# ARF3 (Arf3p), Candida albicans [A0A1D8PJ64]

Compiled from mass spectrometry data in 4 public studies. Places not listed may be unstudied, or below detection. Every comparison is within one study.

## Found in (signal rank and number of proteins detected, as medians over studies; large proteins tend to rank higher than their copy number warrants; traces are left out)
cultured cells [no. 2100 of 3600 (3 studies, 1500 to 2500)]
bone marrow-derived macrophages (Mus musculus with Candida albicans) [no. 4100 of 9300 (1 study)]

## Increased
Lee medium vs YNB minimal medium — Candida albicans SC5314 cells — 4.1× (n=4)

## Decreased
15 min copper stress vs before copper, wild type — Candida albicans cells — 1.6× (n=3)